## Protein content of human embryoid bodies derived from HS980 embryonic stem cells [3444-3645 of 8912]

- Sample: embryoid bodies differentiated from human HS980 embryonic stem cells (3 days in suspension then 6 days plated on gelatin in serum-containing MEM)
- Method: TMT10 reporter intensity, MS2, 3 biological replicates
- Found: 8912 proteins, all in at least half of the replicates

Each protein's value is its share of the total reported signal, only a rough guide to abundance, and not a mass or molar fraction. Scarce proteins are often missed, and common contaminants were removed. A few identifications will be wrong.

rank,gene_name,amount (ppm)
3444,BLVRA,68
3445,DCK,68
3446,ZC3HC1,68
3447,IRF2BP2,68
3448,MXRA8,68
3449,ERCC2,68
3450,SRSF10,68
3451,JCAD,68
3452,CMPK1,68
3453,DLG3,68
3454,CCDC137,68
3455,CLPP,68
3456,MRPS18A,68
3457,CHMP7,68
3458,FAM120B,68
3459,ABRAXAS2,68
3460,PRPS2,68
3461,RAB11FIP5,68
3462,INCENP,68
3463,POLR3C,68
3464,NDUFB3,68
3465,CLNS1A,68
3466,MPP1,68
3467,DOCK10,68
3468,SOX2,68
3469,SFSWAP,68
3470,RPS26/RPS26P11,68
3471,KAT7,68
3472,SRGAP1,68
3473,CD47,68
3474,TOMM20,68
3475,RPUSD2,67
3476,FAR1,67
3477,PKN1,67
3478,EML3,67
3479,FASTKD2,67
3480,DYRK1A,67
3481,DAB2IP,67
3482,NRBF2,67
3483,OBI1,67
3484,NT5C3B,67
3485,HMG20B,67
3486,RIOX1,67
3487,EPB41L5,67
3488,MTCL2,67
3489,FHL3,67
3490,PPP1CA,67
3491,SNRPD1,67
3492,IGFBP3,67
3493,CYRIA,67
3494,ATP6V1G1,67
3495,MOB1B,67
3496,WDR89,67
3497,BLTP3B,67
3498,VPS16,67
3499,LRRC57,67
3500,ACSS3,67
3501,GALNT6,67
3502,MLLT1,67
3503,MRC2,67
3504,RBM42,67
3505,RGPD3,67
3506,ANO6,67
3507,TBC1D23,67
3508,GBE1,67
3509,WIPF2,67
3510,PRMT7,67
3511,APAF1,67
3512,WBP2,67
3513,GNS,67
3514,KIF21B,67
3515,CCNK,67
3516,MKLN1,67
3517,GTF2B,66
3518,HEATR3,66
3519,TATDN1,66
3520,SRP19,66
3521,ADPRS,66
3522,CYB5R2,66
3523,CREBBP,66
3524,RAB6B,66
3525,DDT/DDTL,66
3526,RPL38,66
3527,RNGTT,66
3528,SNF8,66
3529,RAB8B,66
3530,CHML,66
3531,CDK6,66
3532,SZRD1,66
3533,PRR14L,66
3534,NDUFB9,66
3535,NDUFC2/NDUFC2-KCTD14,66
3536,RPIA,66
3537,GLUL,66
3538,HSD17B7,66
3539,AP1S1,66
3540,FAM169A,66
3541,EEF2K,66
3542,B2M,66
3543,CYP20A1,66
3544,HMCES,66
3545,BRD2,66
3546,BCAP29,66
3547,CWC22,66
3548,LANCL1,66
3549,ERLEC1,66
3550,LACTB,66
3551,MRPL46,66
3552,GTF2H1,66
3553,CAMSAP1,66
3554,RPS19BP1,66
3555,MRPS15,66
3556,KDM5C,66
3557,RPP40,65
3558,SNAPC4,65
3559,ARAP1,65
3560,CNOT4,65
3561,ETHE1,65
3562,TMEM245,65
3563,PPP1R35,65
3564,UCK2,65
3565,ELMO1,65
3566,CHID1,65
3567,FBXO7,65
3568,FAM83H,65
3569,INTS8,65
3570,YES1,65
3571,RBBP9,65
3572,SOD2,65
3573,RRP8,65
3574,NOP16,65
3575,ITPR2,65
3576,TMED2,65
3577,ALMS1,65
3578,GUSB,65
3579,NECAP2,65
3580,DUS2,65
3581,TNS1,65
3582,CPPED1,65
3583,CWC15,65
3584,MTMR9,65
3585,CPOX,65
3586,SORBS3,65
3587,POGLUT1,65
3588,TSC22D1,65
3589,GTPBP6,65
3590,IRF2BP1,65
3591,MCU,65
3592,ABHD12,65
3593,STAT5B/STAT5A,65
3594,IFIT1,65
3595,UBE2E3,65
3596,LZIC,65
3597,UBR2,65
3598,CRIM1,65
3599,ZNHIT6,65
3600,MRPL49,65
3601,BABAM2,65
3602,LNPK,65
3603,CEP43,65
3604,NCSTN,64
3605,MRPS2,64
3606,RETSAT,64
3607,PPIL2,64
3608,FADS1,64
3609,FOXRED1,64
3610,ADO,64
3611,PNKP,64
3612,SSU72,64
3613,GAB1,64
3614,STARD7,64
3615,PLEKHO2,64
3616,MIX23,64
3617,ATP5MG,64
3618,NOC4L,64
3619,DIMT1,64
3620,RBM7,64
3621,TRAFD1,64
3622,CTHRC1,64
3623,PDCD6,64
3624,RBMXL1,64
3625,RYBP,64
3626,PEX14,64
3627,SNRPE,64
3628,PPP1R18,64
3629,RCN3,64
3630,EZH2,64
3631,ZFYVE21,64
3632,RASSF2,64
3633,ADAM17,64
3634,UBE2L3/UBE2L5,64
3635,CCZ1/CCZ1B,64
3636,ABI2,64
3637,EPHA2,64
3638,RAB4A,64
3639,YEATS2,64
3640,LSM8,64
3641,L1CAM,64
3642,SF3B4,64
3643,COMMD9,64
3644,SPAG5,64
3645,ANGEL2,64